**Outer membrane protein OprG (oprG), Pseudomonas putida**

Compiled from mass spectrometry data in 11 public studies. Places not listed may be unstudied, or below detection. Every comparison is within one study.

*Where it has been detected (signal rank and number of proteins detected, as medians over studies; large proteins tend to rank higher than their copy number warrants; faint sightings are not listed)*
- cultured cells: no. 790 of 2000 (8 studies, middle half 550 to 920)

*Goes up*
- engineered Pseudomonas putida KT2440 strain grown in M9 minimal medium; L-malate added to D-alanine vs D-alanine alone: 7.1-fold (n=3)
- Pseudomonas putida KT2440 wild-type strain cultures; acetate vs glucose as carbon source: 5.5-fold (n=3)
- cells of engineered Pseudomonas putida KT2440 strains; evolved strain LSM1 vs parental strain JE3692, both in glucose minimal medium: 17-fold (n=4)
- Pseudomonas putida KT2440 engineered strain 2595; 48 h vs 8 h in deepwell plates: 3-fold (n=3)
- Pseudomonas putida KT2440 isoprenol-producing CRISPRi strains; CRISPRi of PP_0813, PP_0814, PP_1769 vs control strain: 6.9-fold (n=3)
- Pseudomonas putida KT2440 CRISPRi strains engineered for isoprenol production; CRISPRi PP_0368+PP_0528+PP_0812 vs control strain: 2.3-fold (n=3)
- Pseudomonas putida KT2440 CRISPRi strains engineered for isoprenol production; CRISPRi PP_0751+PP_2136 vs control strain: 2-fold (n=3)
- Pseudomonas putida KT2440 CRISPRi strains engineered for isoprenol production; CRISPRi PP_0812+PP_0813 vs control strain: 2.1-fold (n=3)

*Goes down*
- engineered Pseudomonas putida KT2440 strain 2162 cells; gacA deletion vs parent strain: 7.7-fold (n=4)
- Pseudomonas putida KT2440 strain HGL0500 cultured in M9 glucose medium; isoprenol vs no isoprenol: 2.9-fold (n=3)
- Pseudomonas putida KT2440 strain HGL0638 cultured in M9 glucose medium; isoprenol vs no isoprenol: 3.2-fold (n=3)
- Pseudomonas putida KT2440 engineered strain 2595; 24 h vs 8 h in tubes: 2.5-fold (n=3)
- Pseudomonas putida KT2440 CRISPRi strains engineered for isoprenol production; CRISPRi PP_0368+PP_0751+PP_4189 vs control strain: 2.4-fold (n=3)
- Pseudomonas putida KT2440 CRISPRi strains engineered for isoprenol production; CRISPRi PP_0812+PP_0813+PP_4189 vs control strain: 1.6-fold (n=3)

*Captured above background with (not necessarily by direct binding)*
- Pseudomonas putida KT2440 cells labeled in situ and enriched on streptavidin; PQQ6 probe vs native PQQ: 2.2-fold (n=4)